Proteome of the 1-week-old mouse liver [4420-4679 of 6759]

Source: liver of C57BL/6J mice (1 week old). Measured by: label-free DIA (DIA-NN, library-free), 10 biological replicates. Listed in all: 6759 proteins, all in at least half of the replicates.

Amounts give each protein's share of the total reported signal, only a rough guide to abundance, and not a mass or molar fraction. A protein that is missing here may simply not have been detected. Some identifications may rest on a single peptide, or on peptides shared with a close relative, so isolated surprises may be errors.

| gene | name | amount (ppm) | detected in |
| --- | --- | --- | --- |
| Tmem63b | Mechanosensitive cation channel TMEM63B | 11 | 9/10 |
| Ntmt1 | N-terminal Xaa-Pro-Lys N-methyltransferase 1 | 11 | 10/10 |
| Tbc1d17 | TBC1 domain family member 17 | 11 | 10/10 |
| Vps35l | VPS35 endosomal protein-sorting factor-like | 11 | 10/10 |
| Cyth1 | Cytohesin-1 | 11 | 8/10 |
| Dtnb | Dystrobrevin beta | 11 | 10/10 |
| Ftsj3 | pre-rRNA 2'-O-ribose RNA methyltransferase FTSJ3 | 11 | 10/10 |
| Bsdc1 | BSD domain-containing protein 1 | 11 | 10/10 |
| Gtf2f2 | General transcription factor IIF subunit 2 | 11 | 10/10 |
| Mtr | Methionine synthase | 11 | 10/10 |
| Rrm2 | Ribonucleoside-diphosphate reductase subunit M2 | 11 | 10/10 |
| Plxnb1 | Plexin-B1 | 11 | 10/10 |
| Nid2 | Nidogen-2 | 11 | 9/10 |
| Sars2 | Serine--tRNA ligase, mitochondrial | 11 | 10/10 |
| Appl2 | DCC-interacting protein 13-beta | 11 | 10/10 |
| Nhsl3 | NHS-like protein 3 | 11 | 10/10 |
| Esam | Endothelial cell-selective adhesion molecule | 11 | 10/10 |
| Nfkb1 | Nuclear factor NF-kappa-B p105 subunit | 11 | 10/10 |
| Siglec1 | Sialoadhesin | 11 | 10/10 |
| Ido2 | Indoleamine 2,3-dioxygenase 2 | 11 | 10/10 |
| Serpina1e | Alpha-1-antitrypsin 1-5 | 11 | 10/10 |
| Nubp1 | Cytosolic Fe-S cluster assembly factor NUBP1 | 11 | 10/10 |
| Wdr12 | Ribosome biogenesis protein WDR12 | 11 | 10/10 |
| Wwp2 | NEDD4-like E3 ubiquitin-protein ligase WWP2 | 11 | 10/10 |
| Arsg | Arylsulfatase G | 11 | 8/10 |
| Rnaseh2a | Ribonuclease H2 subunit A | 11 | 10/10 |
| Cyp7a1 | Cytochrome P450 7A1 | 11 | 10/10 |
| Grwd1 | Glutamate-rich WD repeat-containing protein 1 | 11 | 10/10 |
| Pik3r4 | Phosphoinositide 3-kinase regulatory subunit 4 | 11 | 10/10 |
| C2cd2 | C2 domain-containing protein 2 | 11 | 10/10 |
| Dynlt1 | Dynein light chain Tctex-type 1 | 11 | 10/10 |
| Pank4 | 4'-phosphopantetheine phosphatase | 11 | 10/10 |
| Ankrd28 | Serine/threonine-protein phosphatase 6 regulatory ankyrin repeat subunit A | 11 | 10/10 |
| Serinc1 | Serine incorporator 1 | 11 | 8/10 |
| Bmp2k | BMP-2-inducible protein kinase | 11 | 10/10 |
| Trmt1l | tRNA (guanine(27)-N(2))-dimethyltransferase | 11 | 10/10 |
| Mbd2 | Methyl-CpG-binding domain protein 2 | 11 | 10/10 |
| Naa35 | N-alpha-acetyltransferase 35, NatC auxiliary subunit | 11 | 10/10 |
| Lhpp | Phospholysine phosphohistidine inorganic pyrophosphate phosphatase | 11 | 10/10 |
| Ggh | Gamma-glutamyl hydrolase | 11 | 10/10 |
| Rars2 | Probable arginine--tRNA ligase, mitochondrial | 11 | 10/10 |
| Exosc10 | Exosome complex component 10 | 11 | 10/10 |
| Atp11a | Phospholipid-transporting ATPase IH | 11 | 7/10 |
| Ano6 | Anoctamin-6 | 11 | 10/10 |
| Maged2 | MAGE family member D2 | 11 | 10/10 |
| Ncoa5 | Nuclear receptor coactivator 5 | 11 | 10/10 |
| Psmg3 | Proteasome assembly chaperone 3 | 11 | 10/10 |
| Ccdc12 | Coiled-coil domain-containing protein 12 | 11 | 6/10 |
| Cog1 | Conserved oligomeric Golgi complex subunit 1 | 11 | 10/10 |
| Ccdc50 | Coiled-coil domain-containing protein 50 | 11 | 9/10 |
| Gpx3 | Glutathione peroxidase 3 | 11 | 10/10 |
| Tgfb1i1 | Transforming growth factor beta-1-induced transcript 1 protein | 11 | 10/10 |
| Myo9b | Unconventional myosin-IXb | 11 | 10/10 |
| S100a16 | Protein S100-A16 | 11 | 10/10 |
| Iqsec1 | IQ motif and SEC7 domain-containing protein 1 | 11 | 10/10 |
| Tmem9 | Proton-transporting V-type ATPase complex assembly regulator TMEM9 | 11 | 9/10 |
| Nifk | MKI67 FHA domain-interacting nucleolar phosphoprotein | 11 | 9/10 |
| Clasp2 | CLIP-associating protein 2 | 11 | 10/10 |
| Fbxo21 | F-box only protein 21 | 11 | 10/10 |
| Lrch1 | Leucine-rich repeat and calponin homology domain-containing protein 1 | 11 | 10/10 |
| Oas1a | 2'-5'-oligoadenylate synthase 1A | 11 | 10/10 |
| Dpysl4 | Dihydropyrimidinase-related protein 4 | 11 | 9/10 |
| Ate1 | Arginyl-tRNA--protein transferase 1 | 11 | 10/10 |
| Cd5l | CD5 antigen-like | 11 | 10/10 |
| Snx7 | Sorting nexin-7 | 11 | 10/10 |
| B3gnt6 | Acetylgalactosaminyl-O-glycosyl-glycoprotein beta-1,3-N-acetylglucosaminyltransferase | 11 | 10/10 |
| Pyroxd2 | Pyridine nucleotide-disulfide oxidoreductase domain-containing protein 2 | 11 | 10/10 |
| Plekhf2 | Pleckstrin homology domain-containing family F member 2 | 11 | 10/10 |
| Znf326 | DBIRD complex subunit ZNF326 | 11 | 10/10 |
| Cd93 | Complement component C1q receptor | 11 | 10/10 |
| Ddx47 | Probable ATP-dependent RNA helicase DDX47 | 11 | 10/10 |
| Magi1 | Membrane-associated guanylate kinase, WW and PDZ domain-containing protein 1 | 11 | 10/10 |
| Anapc13 | Anaphase-promoting complex subunit 13 | 11 | 10/10 |
| Kif21a | Kinesin-like protein KIF21A | 11 | 10/10 |
| Vps51 | Vacuolar protein sorting-associated protein 51 homolog | 11 | 10/10 |
| Ascc2 | Activating signal cointegrator 1 complex subunit 2 | 10 | 10/10 |
| Zc3h4 | Zinc finger CCCH domain-containing protein 4 | 10 | 9/10 |
| Nexn | Nexilin | 10 | 10/10 |
| Eif2d | Eukaryotic translation initiation factor 2D | 10 | 10/10 |
| Pcid2 | PCI domain-containing protein 2 | 10 | 10/10 |
| Ppp1r11 | E3 ubiquitin-protein ligase PPP1R11 | 10 | 10/10 |
| Glb1l | Beta-galactosidase-1-like protein | 10 | 10/10 |
| Rab19 | Ras-related protein Rab-19 | 10 | 8/10 |
| Ipo8 | Importin-8 | 10 | 7/10 |
| Nkiras2 | NF-kappa-B inhibitor-interacting Ras-like protein 2 | 10 | 9/10 |
| Mta3 | Metastasis-associated protein MTA3 | 10 | 10/10 |
| Ly6c2 | Lymphocyte antigen 6C2 | 10 | 10/10 |
| Maea | E3 ubiquitin-protein transferase MAEA | 10 | 10/10 |
| Clptm1l | Lipid scramblase CLPTM1L | 10 | 9/10 |
| Stx6 | Syntaxin-6 | 10 | 9/10 |
| Rrp12 | RRP12-like protein | 10 | 10/10 |
| Ccnk | Cyclin-K | 10 | 7/10 |
| Acnat2 | Acyl-coenzyme A amino acid N-acyltransferase 2 | 10 | 10/10 |
| Nfyc | Nuclear transcription factor Y subunit gamma | 10 | 7/10 |
| Ctdp1 | RNA polymerase II subunit A C-terminal domain phosphatase | 10 | 9/10 |
| Nudt8 | Mitochondrial coenzyme A diphosphatase NUDT8 | 10 | 10/10 |
| Pop1 | Processing of 1, ribonuclease P/MRP family, (S. cerevisiae) | 10 | 10/10 |
| Pla2g6 | 85/88 kDa calcium-independent phospholipase A2 | 10 | 10/10 |
| Cyp4f15 | Cytochrome P450 CYP4F15 | 10 | 10/10 |
| Dus3l | tRNA-dihydrouridine(47) synthase [NAD(P)(+)]-like | 10 | 10/10 |
| Pusl1 | tRNA pseudouridine synthase-like 1 | 10 | 7/10 |
| Ppp2cb | Serine/threonine-protein phosphatase 2A catalytic subunit beta isoform | 10 | 8/10 |
| Rai14 | Ankycorbin | 10 | 10/10 |
| Tubb1 | Tubulin beta-1 chain | 10 | 10/10 |
| Enpp1 | Ectonucleotide pyrophosphatase/phosphodiesterase family member 1 | 10 | 10/10 |
| Kng2 | HMW kininogen-II | 10 | 10/10 |
| Dbr1 | Lariat debranching enzyme | 10 | 10/10 |
| Exoc3 | Exocyst complex component 3 | 10 | 10/10 |
| Gtf2f1 | General transcription factor IIF subunit 1 | 10 | 10/10 |
| Plgrkt | Plasminogen receptor (KT) | 10 | 9/10 |
| Rcor1 | REST corepressor 1 | 10 | 10/10 |
| Coa5 | Cytochrome c oxidase assembly factor 5 | 10 | 10/10 |
| Dmxl1 | DmX-like protein 1 | 10 | 10/10 |
| Jpt1 | Jupiter microtubule associated homolog 1 | 10 | 10/10 |
| Dock8 | Dedicator of cytokinesis protein 8 | 10 | 9/10 |
| Emilin1 | EMILIN-1 | 10 | 7/10 |
| Stxbp6 | Syntaxin-binding protein 6 | 10 | 7/10 |
| Unc45a | Protein unc-45 homolog A | 10 | 10/10 |
| Tmf1 | TATA element modulatory factor | 10 | 10/10 |
| Cux1 | Homeobox protein cut-like 1 | 10 | 8/10 |
| Cog2 | Conserved oligomeric Golgi complex subunit 2 | 10 | 10/10 |
| Tpst1 | Protein-tyrosine sulfotransferase 1 | 10 | 10/10 |
| Pwp1 | Periodic tryptophan protein 1 homolog | 10 | 10/10 |
| Ncf4 | Neutrophil cytosol factor 4 | 10 | 10/10 |
| Mvb12a | Multivesicular body subunit 12A | 10 | 10/10 |
| Mmp9 | Matrix metalloproteinase-9 | 10 | 10/10 |
| Ppp2r2d | Serine/threonine-protein phosphatase 2A 55 kDa regulatory subunit B delta isoform | 10 | 8/10 |
| Dnajb2 | DnaJ homolog subfamily B member 2 | 10 | 9/10 |
| Myo7b | Unconventional myosin-VIIb | 10 | 5/10 |
| Jmjd6 | Bifunctional arginine demethylase and lysyl-hydroxylase JMJD6 | 10 | 8/10 |
| Rpp25l | Ribonuclease P protein subunit p25-like protein | 10 | 10/10 |
| Rabep1 | Rab GTPase-binding effector protein 1 | 10 | 10/10 |
| Tmem68 | DGAT1/2-independent enzyme synthesizing storage lipids | 10 | 10/10 |
| Vti1a | Vesicle transport through interaction with t-SNAREs homolog 1A | 10 | 10/10 |
| Atpsckmt | ATP synthase subunit C lysine N-methyltransferase | 10 | 10/10 |
| Tmem147 | BOS complex subunit TMEM147 | 10 | 7/10 |
| Ndufaf5 | Arginine-hydroxylase NDUFAF5, mitochondrial | 10 | 8/10 |
| Slc30a9 | Proton-coupled zinc antiporter SLC30A9, mitochondrial | 10 | 10/10 |
| Commd7 | COMM domain-containing protein 7 | 10 | 9/10 |
| Mtmr2 | Phosphatidylinositol-3,5-bisphosphate 3-phosphatase MTMR2 | 10 | 10/10 |
| Hgh1 | Protein HGH1 homolog | 10 | 10/10 |
| Skap2 | Src kinase-associated phosphoprotein 2 | 10 | 10/10 |
| Tmem9b | Transmembrane protein 9B | 10 | 8/10 |
| Stag1 | Cohesin subunit SA-1 | 10 | 10/10 |
| Lrrc8a | Volume-regulated anion channel subunit LRRC8A | 10 | 10/10 |
| Foxk1 | Forkhead box protein K1 | 10 | 10/10 |
| Toe1 | Target of EGR1 protein 1 | 10 | 10/10 |
| Smim26 | Gene model 561, (NCBI) | 10 | 10/10 |
| Susd2 | Sushi domain-containing protein 2 | 10 | 8/10 |
| Plvap | Plasmalemma vesicle-associated protein | 10 | 10/10 |
| B3gat3 | Galactosylgalactosylxylosylprotein 3-beta-glucuronosyltransferase 3 | 10 | 10/10 |
| Cdk9 | Cyclin-dependent kinase 9 | 10 | 10/10 |
| Trip13 | Pachytene checkpoint protein 2 homolog | 10 | 9/10 |
| Nckap1l | Nck-associated protein 1-like | 10 | 10/10 |
| Nabp2 | SOSS complex subunit B1 | 10 | 7/10 |
| Sigirr | Single Ig IL-1-related receptor | 10 | 10/10 |
| Zfand1 | AN1-type zinc finger protein 1 | 10 | 10/10 |
| Arrb2 | Beta-arrestin-2 | 10 | 10/10 |
| Rnf2 | E3 ubiquitin-protein ligase RING2 | 10 | 10/10 |
| Dglucy | D-glutamate cyclase, mitochondrial | 10 | 10/10 |
| Mad1l1 | Mitotic spindle assembly checkpoint protein MAD1 | 10 | 10/10 |
| Gpt2 | Alanine aminotransferase 2 | 10 | 10/10 |
| Polr2h | DNA-directed RNA polymerases I, II, and III subunit RPABC3 | 10 | 10/10 |
| Nrf1 | Nuclear respiratory factor 1 | 10 | 9/10 |
| Ano10 | Anoctamin-10 | 10 | 10/10 |
| Bag5 | BAG family molecular chaperone regulator 5 | 10 | 10/10 |
| Ythdf1 | YTH domain-containing family protein 1 | 10 | 10/10 |
| Dab2ip | Disabled homolog 2-interacting protein | 10 | 8/10 |
| Nelfa | Negative elongation factor A | 10 | 10/10 |
| Ugt1a9 | UDP-glucuronosyltransferase 1A9 | 10 | 8/10 |
| Prkaa2 | 5'-AMP-activated protein kinase catalytic subunit alpha-2 | 10 | 10/10 |
| Sdhaf2 | Succinate dehydrogenase assembly factor 2, mitochondrial | 10 | 10/10 |
| Khdrbs3 | KH domain-containing, RNA-binding, signal transduction-associated protein 3 | 10 | 7/10 |
| Tmtc3 | Protein O-mannosyl-transferase TMTC3 | 10 | 10/10 |
| Eloa | Elongin-A | 10 | 9/10 |
| Ubp1 | Upstream-binding protein 1 | 10 | 7/10 |
| Ubr1 | E3 ubiquitin-protein ligase UBR1 | 10 | 9/10 |
| Tssc4 | U5 small nuclear ribonucleoprotein TSSC4 | 10 | 10/10 |
| Nectin1 | Nectin-1 | 9.9 | 10/10 |
| Ppp1r8 | Nuclear inhibitor of protein phosphatase 1 | 9.9 | 10/10 |
| Slc7a8 | Large neutral amino acids transporter small subunit 2 | 9.9 | 6/10 |
| Las1l | Ribosomal biogenesis protein LAS1L | 9.9 | 8/10 |
| Ascc3 | Activating signal cointegrator 1 complex subunit 3 | 9.9 | 10/10 |
| Slc1a3 | Excitatory amino acid transporter 1 | 9.9 | 5/10 |
| Clec2d | C-type lectin domain family 2 member D | 9.9 | 9/10 |
| Wdr91 | WD repeat-containing protein 91 | 9.9 | 10/10 |
| Pals1 | Protein PALS1 | 9.9 | 9/10 |
| Gnpat | Dihydroxyacetone phosphate acyltransferase | 9.9 | 9/10 |
| Nt5dc1 | 5'-nucleotidase domain-containing protein 1 | 9.9 | 10/10 |
| Yy1 | Transcriptional repressor protein YY1 | 9.9 | 8/10 |
| Synj1 | Synaptojanin-1 | 9.9 | 10/10 |
| Mcl1 | Induced myeloid leukemia cell differentiation protein Mcl-1 homolog | 9.9 | 10/10 |
| Dbn1 | Drebrin | 9.9 | 10/10 |
| Meak7 | MTOR-associated protein MEAK7 | 9.9 | 10/10 |
| Papola | Poly(A) polymerase alpha | 9.9 | 10/10 |
| Nemf | Ribosome quality control complex subunit NEMF | 9.9 | 10/10 |
| Rnaseh2b | Ribonuclease H2 subunit B | 9.9 | 10/10 |
| Oxr1 | Oxidation resistance protein 1 | 9.9 | 10/10 |
| Wdr7 | WD repeat-containing protein 7 | 9.9 | 9/10 |
| Lamb2 | Laminin subunit beta-2 | 9.8 | 10/10 |
| Lemd2 | LEM domain-containing protein 2 | 9.8 | 10/10 |
| Ppfia1 | Ppfia1 protein | 9.8 | 10/10 |
| Ddx18 | ATP-dependent RNA helicase DDX18 | 9.8 | 10/10 |
| Ugt3a1 | UDP-glucuronosyltransferase 3A1 | 9.8 | 10/10 |
| Phldb2 | Pleckstrin homology-like domain family B member 2 | 9.8 | 10/10 |
| Brix1 | Ribosome biogenesis protein BRX1 homolog | 9.8 | 10/10 |
| Dhrsx | Polyprenol dehydrogenase | 9.8 | 10/10 |
| Lyz1 | Lysozyme C-1 | 9.8 | 6/10 |
| Akap9 | A-kinase anchor protein 9 | 9.8 | 10/10 |
| Pum2 | Pumilio homolog 2 | 9.8 | 10/10 |
| Exosc2 | Exosome complex component RRP4 | 9.8 | 10/10 |
| Mtmr10 | Myotubularin-related protein 10 | 9.8 | 9/10 |
| Rab12 | Ras-related protein Rab-12 | 9.8 | 9/10 |
| Klhdc7a | Kelch domain-containing protein 7A | 9.8 | 10/10 |
| Arih2 | E3 ubiquitin-protein ligase ARIH2 | 9.8 | 10/10 |
| Ppp1r14a | Protein phosphatase 1 regulatory subunit 14A | 9.8 | 9/10 |
| Thoc7 | THO complex subunit 7 homolog | 9.8 | 10/10 |
| Rnf40 | E3 ubiquitin-protein ligase BRE1B | 9.8 | 10/10 |
| Zc3h14 | Zinc finger CCCH domain-containing protein 14 | 9.8 | 10/10 |
| Ints11 | Integrator complex subunit 11 | 9.8 | 10/10 |
| Pla2g4a | Cytosolic phospholipase A2 | 9.8 | 9/10 |
| Adnp | Activity-dependent neuroprotector homeobox protein | 9.7 | 10/10 |
| Shq1 | Protein SHQ1 homolog | 9.7 | 6/10 |
| Gripap1 | GRIP1-associated protein 1 | 9.7 | 10/10 |
| Grb14 | Growth factor receptor-bound protein 14 | 9.7 | 10/10 |
| Dnaaf10 | Dynein axonemal assembly factor 10 | 9.7 | 8/10 |
| Axl | Tyrosine-protein kinase receptor UFO | 9.7 | 9/10 |
| Adck1 | AarF domain-containing protein kinase 1 | 9.7 | 10/10 |
| Gtf3c2 | General transcription factor 3C polypeptide 2 | 9.7 | 8/10 |
| Mettl9 | Protein-L-histidine N-pros-methyltransferase | 9.7 | 8/10 |
| Sltm | SAFB-like transcription modulator | 9.7 | 10/10 |
| Ryr1 | Ryanodine receptor 1 | 9.7 | 6/10 |
| Cyb5r1 | NADH-cytochrome b5 reductase 1 | 9.7 | 9/10 |
| Nup43 | Nucleoporin Nup43 | 9.7 | 10/10 |
| Lgals8 | Galectin-8 | 9.7 | 10/10 |
| Frmd4a | FERM domain-containing protein 4A | 9.7 | 6/10 |
| Tbc1d5 | TBC1 domain family member 5 | 9.7 | 10/10 |
| Pola1 | DNA polymerase alpha catalytic subunit | 9.7 | 9/10 |
| Zfpm1 | Zinc finger protein ZFPM1 | 9.7 | 8/10 |
| RtcA | RNA 3'-terminal phosphate cyclase | 9.7 | 10/10 |
| Lig3 | DNA ligase 3 | 9.7 | 10/10 |
| Cmc1 | COX assembly mitochondrial protein homolog | 9.7 | 10/10 |
| Ndc1 | Nucleoporin NDC1 | 9.7 | 10/10 |
| Parvb | Beta-parvin | 9.7 | 7/10 |
| Proc | Vitamin K-dependent protein C | 9.7 | 10/10 |
| Prkcb | Protein kinase C beta type | 9.7 | 9/10 |
| Clip2 | CAP-Gly domain-containing linker protein 2 | 9.6 | 9/10 |
| Mtmr6 | Phosphatidylinositol-3,5-bisphosphate 3-phosphatase MTMR6 | 9.6 | 10/10 |
| Mre11 | Double-strand break repair protein MRE11 | 9.6 | 10/10 |
| F12 | Coagulation factor XII | 9.6 | 9/10 |
| Rnf126 | E3 ubiquitin-protein ligase RNF126 | 9.6 | 10/10 |
| Naalad2 | N-acetylated-alpha-linked acidic dipeptidase 2 | 9.6 | 8/10 |
| Ripk3 | Receptor-interacting serine/threonine-protein kinase 3 | 9.6 | 10/10 |
| Ctdsp1 | Carboxy-terminal domain RNA polymerase II polypeptide A small phosphatase 1 | 9.6 | 10/10 |
| Rp2 | Protein XRP2 | 9.6 | 10/10 |
| Glmp | Glycosylated lysosomal membrane protein | 9.6 | 9/10 |
| Tnfaip8 | Tumor necrosis factor alpha-induced protein 8 | 9.6 | 10/10 |
| Epm2aip1 | EPM2A-interacting protein 1 | 9.6 | 10/10 |
| Itprid2 | Protein ITPRID2 | 9.6 | 10/10 |
| Hspa1l | Heat shock 70 kDa protein 1-like | 9.6 | 10/10 |